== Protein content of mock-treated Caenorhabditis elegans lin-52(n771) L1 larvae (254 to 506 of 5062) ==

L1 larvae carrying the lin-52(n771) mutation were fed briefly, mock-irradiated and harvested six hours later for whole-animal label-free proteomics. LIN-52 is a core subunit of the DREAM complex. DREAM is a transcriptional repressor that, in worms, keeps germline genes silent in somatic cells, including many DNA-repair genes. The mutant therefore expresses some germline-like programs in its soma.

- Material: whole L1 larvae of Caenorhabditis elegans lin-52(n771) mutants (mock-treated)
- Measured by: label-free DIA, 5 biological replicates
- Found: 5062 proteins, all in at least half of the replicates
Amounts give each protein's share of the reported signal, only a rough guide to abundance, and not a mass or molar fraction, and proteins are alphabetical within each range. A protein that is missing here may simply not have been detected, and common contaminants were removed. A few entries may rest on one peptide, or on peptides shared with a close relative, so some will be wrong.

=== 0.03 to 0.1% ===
- Acid Alpha Glucosidase Relate (aagr-3) [Q9U3F8]
- ABC transporter, class E (abce-1) [Q9U2K8]
- Acyl CoA DeHydrogenase (acdh-7) [Q22781]
- ATP-citrate synthase (acly-2) [P90731]
- Fatty Acid CoA Synthetase family (acs-13) [Q9N302]
- Apical Junction Molecule (ajm-1) [H2KYC5]
- KH domain-containing protein akap-1 (akap-1) [Q09285]
- Protein argonaute (alg-1) [G5EES3]
- ALdehyde deHydrogenase (alh-12) [Q7Z1Q3]
- Aldehyde dehydrogenase (alh-5) [O44555]
- ALdehyde deHydrogenase (alh-6) [G5EC31]
- Ref/ALY RNA export adaptor family (aly-3) [Q21559]
- AMP deaminase (ampd-1) [H2KZ18]
- AP complex subunit beta (apb-1) [Q9N4F3]
- Alcohol/Ribitol Dehydrogenase family (ard-1) [Q19102]
- Actin-Related Proteins (arp-1) [Q9NA98]
- Uncharacterized protein (B0001.2) [Q17411]
- Complex I-B14.7 (B0491.5) [Q17512]
- 2-oxoisovalerate dehydrogenase subunit alpha, mitochondrial (bckd-1A) [O45924]
- DUF7596 domain-containing protein (C01B10.11) [Q3Y3Z9]
- Activator of Hsp90 ATPase AHSA1-like N-terminal domain-containing protein (C01G10.8) [Q93168]
- RRM domain-containing protein (C02B10.4) [O44444]
- Insulin-degrading enzyme (C02G6.2) [Q17593]
- Uncharacterized protein (C08F8.9) [Q7YX96]
- NADH dehydrogenase [ubiquinone] 1 beta subcomplex subunit 9 (C16A3.5) [Q18036]
- G domain-containing protein (C18B2.5) [H2KYV3]
- NADH dehydrogenase [ubiquinone] 1 beta subcomplex subunit 3 (C18E9.4) [Q18095]
- Neuropeptide-like peptide 36 (C24A3.2) [Q18124]
- RRM domain-containing protein (C25A1.4) [Q9XVS2]
- Thioredoxin domain-containing protein (C30H7.2) [G5EFF8]
- D-3-phosphoglycerate dehydrogenase (C31C9.2) [O17626]
- protein-disulfide reductase (C32D5.8) [Q09489]
- NADH dehydrogenase [ubiquinone] 1 alpha subcomplex subunit 13 (C34B2.8) [O44955]
- Uncharacterized protein (C48E7.1) [O02082]
- Uncharacterized protein (C53A3.1) [O44537]
- Carbonic AnHydrase (cah-6) [O02637]
- CALmodulin related genes (cal-5) [Q18136]
- CALUmenin (Calcium-binding protein) homolog (calu-1) [G5EBH7]
- Cysteinyl Amino-acyl tRNA Synthetase (cars-1) [A0A061ACL3]
- Cystathionine beta-synthase cbs-1 (cbs-1) [G5EFH8]
- Conserved Cysteine/Glycine domain protein (ccg-1) [Q9NA39]
- Cytidine deaminase (cdd-1) [Q22922]
- BEN domain-containing protein (CELE_F12F6.1) [G5EE62]
- Xanthine dehydrogenase (CELE_F15E6.6) [O61198]
- Rieske domain-containing protein (CELE_F20D6.11) [Q19655]
- Cytochrome c oxidase polypeptide VIIc (CELE_F26E4.6) [O18687]
- Mitochondrial cytochrome c oxidase subunit VIc/VIIs domain-containing protein (CELE_F29C4.2) [O76367]
- RNA helicase (CELE_F33D11.10) [O44781]
- Protein CDV3 homolog (CELE_F42A10.5) [Q20310]
- PH domain-containing protein (CELE_F42C5.9) [Q20329]
- NADH dehydrogenase [ubiquinone] 1 beta subcomplex subunit 11, mitochondrial (CELE_F42G8.10) [O44509]
- Insulin-degrading enzyme (CELE_F44E7.4) [O16249]
- B30.2/SPRY domain-containing protein (CELE_F45D11.14) [G5EFS5]
- GOLD domain-containing protein (CELE_F47G9.1) [Q20546]
- Ribonuclease kappa (CELE_F49C12.12) [Q20589]
- WD_REPEATS_REGION domain-containing protein (CELE_F49D11.10) [A7DT40]
- Nucleolar protein 16 (CELE_F49E2.5) [Q20626]
- Ribosomal L1 domain-containing protein (CELE_F53F4.11) [Q20720]
- Disease resistance R13L4/SHOC-2-like LRR domain-containing protein (CELE_F56A8.3) [Q95ZS5]
- Apple domain-containing protein (CELE_F56D3.1) [Q20877]
- AAA+ ATPase domain-containing protein (CELE_F56F11.4) [Q8MXF1]
- Peptidase C1A papain C-terminal domain-containing protein (CELE_F57F5.1) [Q20950]
- Secreted protein (CELE_F59B1.2) [O61880]
- NLPC_P60 domain-containing protein (CELE_H03A11.2) [G5EFE3]
- Purine nucleoside phosphorylase (CELE_K02D7.1) [O61217]
- VWFA domain-containing protein (CELE_K06G5.1) [Q9XUT9]
- Carboxypeptidase (CELE_K10C2.1) [Q94269]
- Xaa-Pro dipeptidase (CELE_K12C11.1) [O44995]
- Saccharopine dehydrogenase (CELE_R02D3.1) [O44503]
- phosphoglucomutase (alpha-D-glucose-1,6-bisphosphate-dependent) (CELE_R05F9.6) [Q21742]
- protein-disulfide reductase (CELE_R05H5.3) [Q21763]
- RRM domain-containing protein (CELE_R06C1.4) [O62337]
- Acetyl-CoA C-acetyltransferase (CELE_T02G5.7) [Q22101]
- Cytochrome b-c1 complex subunit 7 (CELE_T02H6.11) [Q9N5E4]
- Intrinsically Disordered Protein, class C (CELE_T06E4.8) [Q22262]
- ANK_REP_REGION domain-containing protein (CELE_T07C4.3) [Q22290]
- Alanine--glyoxylate aminotransferase 2, mitochondrial (CELE_T09B4.8) [O02158]
- Hypoxia up-regulated protein 1 (CELE_T14G8.3) [Q22515]
- Fungal lipase-type domain-containing protein (CELE_T21H3.1) [H2KZV5]
- F-box domain-containing protein (CELE_T26E3.5) [O45826]
- Cytochrome b-c1 complex subunit 6 (CELE_T27E9.2) [O45864]
- acetyl-CoA carboxylase (CELE_T28F3.5) [C1P655]
- Ribosomal protein L37 (CELE_W01D2.1) [O62388]
- arginine kinase (CELE_W10C8.5) [O45011]
- Transposase (CELE_Y11D7A.10) [H8ESE9]
- Protein transport protein Sec61 subunit beta (CELE_Y38F2AR.9) [Q95XS2]
- ZM domain-containing protein (CELE_Y43F8B.1) [Q2HQL8]
- C3H1-type domain-containing protein (CELE_Y53G8AR.9) [Q9N3F7]
- FH2 domain-containing protein (CELE_Y55F3AM.13) [Q9N362]
- Thioredoxin domain-containing protein (CELE_Y57A10A.23) [Q9NA78]
- GOLD domain-containing protein (CELE_Y60A3A.9) [Q9U1Z4]
- RRM domain-containing protein (CELE_Y71G10AL.1) [G4SPY0]
- Cytosolic purine 5'-nucleotidase (CELE_Y71H10B.1) [Q95X21]
- LITAF domain-containing protein (CELE_Y87G2A.19) [Q56VY4]
- Glucosidase 2 subunit beta (CELE_ZK1307.8) [G5EC87]
- LIM zinc-binding domain-containing protein (CELE_ZK622.4) [Q95PW6]
- Enoyl reductase (ER) domain-containing protein (CELE_ZK829.7) [Q23624]
- CDGSH Iron Sulfur Domain protein homolog (cisd-1) [A7LPG5]
- Coatomer subunit beta (copb-1) [Q9TYL9]
- Probable coatomer subunit gamma (copg-1) [Q22498]
- Calsequestrin (csq-1) [Q20203]
- Putative cystathionine gamma-lyase 2 (cth-2) [P55216]
- CTP synthase (ctps-1) [G5EC98]
- CYtochrome C (cyc-1) [Q18853]
- Dauer or Aging adult Overexpression (dao-2) [Q86LS4]
- DeHydrogenases, Short chain (dhs-12) [G5EG13]
- DeHydrogenases, Short chain (dhs-6) [Q09979]
- Mesocentin (dig-1) [Q09165]
- DihydroLipoamide S-SuccinylTransferase (dlst-1) [O45148]
- DNaJ domain (Prokaryotic heat shock protein) (dnj-12) [O45502]
- Dipeptidyl peptidase 3 (dpt-1) [G5ECW7]
- DumPY: shorter than wild-type (dpy-11) [G5EC91]
- Dietary Restriction Response (WT but not eat-2 lifespan increased) (drr-2) [O45781]
- Glutamyl(E) Amino-acyl tRNA Synthetase (ears-1) [Q23315]
- Microtubule End Binding Protein (ebp-1) [Q9GRZ1]
- Enoyl-CoA Hydratase (ech-1.2) [Q9BIC3]
- Enoyl-CoA Hydratase (ech-5) [O45106]
- Elongation Factor TU family (eftu-2) [Q23463]
- Guanine nucleotide-binding protein subunit alpha (egl-30) [G5EGU1]
- cGMP-dependent protein kinase egl-4 (egl-4) [O76360]
- Eukaryotic Initiation Factor (eif-1) [Q967F1]
- Eukaryotic Initiation Factor (eif-2alpha) [Q9BKU3]
- Eukaryotic Initiation Factor (eif-2gamma) [Q95XR0]
- Eukaryotic translation initiation factor 3 subunit L (eif-3.L) [Q95QW0]
- ELongin B (elb-1) [G5ECR7]
- Laminin-like protein epi-1 (epi-1) [Q21313]
- Eukaryotic Release FActor homolog (erfa-3) [O45622]
- Uncharacterized protein F08B12.4 (F08B12.4) [Q19191]
- Phosphatidylethanolamine-binding protein homolog F40A3.3 (F40A3.3) [O16264]
- Fumarylacetoacetase (fah-1) [Q94272]
- Phenylalanyl Amino-acyl tRNA Synthetase (fars-1) [Q86B36]
- Fructose-1,6-BiPhosphatase (fbp-1) [G5EBJ7]
- F-box A protein (fbxa-153) [O62012]
- FiLamiN (Actin binding protein) homolog (fln-1) [D0IMZ5]
- FiLamiN (Actin binding protein) homolog (fln-2) [D0VWL6]
- Ferritin (ftn-2) [Q9TYS3]
- Glycine cleavage system H protein (gcsh-2) [Q20634]
- Aminomethyltransferase (gcst-1) [Q22968]
- GEX Interacting protein (gei-15) [G4SI07]
- Glycine cleavage system P protein (gldc-1) [Q21962]
- Glutaredoxin-1 (glrx-10) [Q9N456]
- Aspartate aminotransferase (got-2.1) [O01804]
- Guanine nucleotide-binding protein alpha-13 subunit (gpa-13) [Q9XTB2]
- Guanine nucleotide-binding protein alpha-16 subunit (gpa-16) [Q9N2V6]
- GRounDhog (Hedgehog-like family) (grd-10) [O44471]
- Glutathione S-Transferase (gst-15) [Q93697]
- Glutathione S-Transferase (gst-20) [G5EC71]
- Glutathione S-Transferase (gst-23) [P91505]
- Glutathione S-Transferase (gst-27) [Q9BPM4]
- Glutathione S-Transferase (gst-28) [Q9NAB2]
- Glutathione S-Transferase (gst-35) [Q8T7Z3]
- Probable 4-aminobutyrate aminotransferase, mitochondrial (gta-1) [Q21217]
- GUanylate Kinase (guk-1) [A5HU98]
- HAlF transporter (PGP related) (haf-4) [Q9TZD9]
- HAlF transporter (PGP related) (haf-9) [O44897]
- HMG (hmg-11) [G5EEL9]
- NADH-cytochrome b5 reductase (hpo-19) [O16521]
- Hypoxanthine PhosphoRibosylTransferase homolog (hprt-1) [Q9NF11]
- Heat Shock Protein (hsp-17) [Q20660]
- Heat Shock Protein (hsp-25) [Q17849]
- Phosphotransferase (hxk-3) [Q9N4A5]
- Isocitrate dehydrogenase (idh-2) [O17643]
- Isocitrate dehydrogenase (idhg-1) [Q20049]
- Isocitrate dehydrogenase (idhg-2) [Q95YD8]
- Initiation Factor 4G (eIF4G) family (ifg-1) [B5BM23]
- ERGIC-53-like protein (ile-1) [G5EDE8]
- INOsitol-3-phosphate Synthase (inos-1) [G5ED01]
- IsoValeryl-CoA Dehydrogenase (ivd-1) [G5EEH6]
- KASH (Klarsicht/ANC-1/Syne Homology) Domain Protein (kdp-1) [Q95PZ1]
- Kettin homolog (ketn-1) [V6CLP5]
- Casein kinase I isoform delta (kin-20) [Q20471]
- LAMinin related. See also lmb (lam-1) [O44565]
- Laminin subunit alpha lam-3 (lam-3) [G5ECE3]
- Plant Late Embryo Abundant (LEA) related (lea-1) [G5EDH9]
- Galectin (lec-10) [G5EBV4]
- rRNA biogenesis protein RRP5 (let-716) [Q18038]
- Myotactin form B (let-805) [Q9UB28]
- Lin-5 (Five) Interacting protein (lfi-1) [H2L0I2]
- LiPid Depleted (lpd-5) [Q9N4L8]
- LSM Sm-like protein (lsm-3) [Q9U1W8]
- LSM Sm-like protein (lsm-7) [Q23543]
- MAO-C-like dehydratase domain (maoc-1) [Q19058]
- Methionine--tRNA ligase, cytoplasmic (mars-1) [Q20970]
- Ankyrin repeat and KH domain-containing protein mask-1 (mask-1) [Q21920]
- Calcium-transporting ATPase (mca-2) [Q95XP6]
- Calcium-transporting ATPase (mca-3) [Q95XP6]
- MethylCrotonoyl-Coenzyme A Carboxylase (Alpha) (mccc-1) [O45430]
- Methylmalonyl-CoA Epimerase (mce-1) [G5EEG4]
- Malic enzyme (men-1) [Q9U296]
- Mitochondrial Ribosomal Protein, Small (mrps-28) [Q9XWP0]
- Microfilaria Surface-Associated protein (msa-1) [P91844]
- MiTochondrial Carrier Homolog (mtch-1) [H2KYJ5]
- MeValonate Kinase (mvk-1) [Q65XX9]
- NADH Ubiquinone oxidoreductase Fe-S protein (nduf-5) [Q9N3D9]
- Probable sodium/potassium-transporting ATPase subunit beta-3 (nkb-3) [Q9XUY5]
- Neuropeptide-Like Protein (nlp-24) [Q20011]
- Probable glycylpeptide N-tetradecanoyltransferase (nmt-1) [P46548]
- NOmpA Homolog (Drosophila nompA: no mechanoreceptor potential A) (noah-1) [H2KZ73]
- NONO (Conserved nuclear protein, aka PSF) homolog (nono-1) [B3GWA1]
- NOVA kh (KH) homology domain homolog (nova-1) [Q9GRY9]
- 26S rRNA (cytosine-C(5))-methyltransferase nsun-1 (nsun-1) [Q9TYV5]
- Aspergillus NUclear Division related (nud-1) [G5EE74]
- NADH Ubiquinone Oxidoreductase (nuo-1) [Q17880]
- NADH Ubiquinone Oxidoreductase (nuo-2) [Q86NC2]
- NADH dehydrogenase [ubiquinone] 1 alpha subcomplex subunit 10, mitochondrial (nuo-4) [Q21233]
- NADH Ubiquinone Oxidoreductase (nuo-5) [Q9N4Y8]
- Proteasome subunit beta type (pbs-1) [Q966I8]
- Guanyl-specific ribonuclease pgl-1 (pgl-1) [Q9TZQ3]
- Phosphoethanolamine N-methyltransferase 1 (pmt-1) [Q23552]
- Acetyl-CoA carboxylase (pod-2) [H2L0M0]
- Serine/threonine-protein phosphatase (pph-1) [G5EC18]
- Prion-like (glutamine/asparagine-rich) domain bearing protein pqn-59 (pqn-59) [O61708]
- Protein Up-regulated in Daf-2(Gf) (pud-1.2) [G5EET8]
- Probable glutamine--tRNA ligase (qars-1) [O62431]
- Quinoid DihydroPteridine Reductase (qdpr-1) [Q9XVJ3]
- RAB family (rab-5) [P91857]
- RAB family (rab-8) [G5EFC1]
- UV excision repair protein RAD23 (rad-23) [Q23451]
- Probable arginine--tRNA ligase, cytoplasmic (rars-1) [Q19825]
- Reticulon-like protein (ret-1) [G5ECZ2]
- Regulator of Microtubule Dynamics (rmd-2) [Q8MQB5]
- Receptor Mediated Endocytosis (rme-1) [G5ECC3]
- RNP (RRM RNA binding domain) containing (rnp-3) [Q21323]
- RNA-binding protein rnp-4 (rnp-4) [Q21832]
- 26S proteasome regulatory subunit 7 (rpt-1) [Q18787]
- Sensory AXon guidance (sax-7) [Q4PIU9]
- SKN-1 Dependent Zygotic transcript (sdz-24) [O16689]
- Yeast SEC homolog (sec-23) [Q9U2Z1]
- Sorting NeXin (snx-3) [Q9XW41]
- Succinate--CoA ligase (sucl-2) [O02642]
- SWI/SNF nucleosome remodeling complex component (swsn-1) [G5EF87]
- SYM-1 protein (sym-1) [G5EFP4]
- Inosine-5'-monophosphate dehydrogenase (T22D1.3) [Q9GZH3]
- Transmembrane and Coiled-Coil protein (tcc-1) [Q9GRZ9]
- TRanslocon-Associated Protein (trap-3) [Q95XS1]
- Titin homolog (ttn-1) [G4SLH0]
- TransThyretin-Related family domain (ttr-18) [Q17473]
- TransThyretin-Related family domain (ttr-31) [Q93805]
- TransThyretin-Related family domain (ttr-6) [O17345]
- UDP-GlucuronosylTransferase (ugt-19) [Q9TYY4]
- UDP-glucuronosyltransferase (ugt-22) [Q9U3Q6]
- Ras-related protein Rab-2 (unc-108) [O01577]
- Twitchin (unc-22) [Q23551]
- Calcium/calmodulin-dependent protein kinase type II (unc-43) [O62305]
- Trans-sialidase (unc-44) [Q17489]
- Basement membrane proteoglycan (unc-52) [Q06561]
- Spectrin beta chain (unc-70) [E0AHA7]
- UreidoPropionase Beta (upb-1) [Q19437]
- Vasa-and Belle-like Helicase (vbh-1) [Q95XY1]
- V-type proton ATPase subunit S1 (vha-19) [Q9TYW1]
- Major sperm protein (vpr-1) [O44782]
- Tryptophanyl(W) Amino-acyl tRNA Synthetase (wars-1) [G5EDY2]
- Zinc finger protein ztf-7 (ztf-7) [Q20448]